**PPO2 – Phenoloxidase 2 in Drosophila melanogaster [Q9V521]**

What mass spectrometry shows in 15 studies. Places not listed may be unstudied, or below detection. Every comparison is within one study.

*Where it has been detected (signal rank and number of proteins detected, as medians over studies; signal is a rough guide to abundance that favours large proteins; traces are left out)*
larva	rank 120 of 5100 (2 studies, 67 to 160)
prepupa	rank 170 of 6900 (1 study)
head	rank 250 of 4600 (4 studies, 87 to 370)
female reproductive tract	rank 280 of 1700 (1 study)
whole body	rank 410 of 3100 (3 studies, 400 to 720)
trachea	rank 200 of 700 (1 study)
testis	rank 1200 of 5700 (1 study)
flight muscle	rank 1100 of 2200 (1 study)
midgut	rank 1600 of 2400 (1 study)

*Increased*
POLγ exonuclease-deficient mtDNA mutator vs tamas wild-type control [fat body of third instar Drosophila melanogaster larvae]: 2× (n=4)
P. entomophila infection (16 h) vs uninfected [dissected guts of adult female Drosophila melanogaster]: 3.6× (n=5)
RpS3 heterozygous mutant vs wild type [wing imaginal discs of third-instar larvae of Drosophila melanogaster]: 2.4× (n=3)

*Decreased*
Lsp2 RNAi vs lacZ RNAi control [adult female Drosophila melanogaster at day 4]: 1.7× (n=6)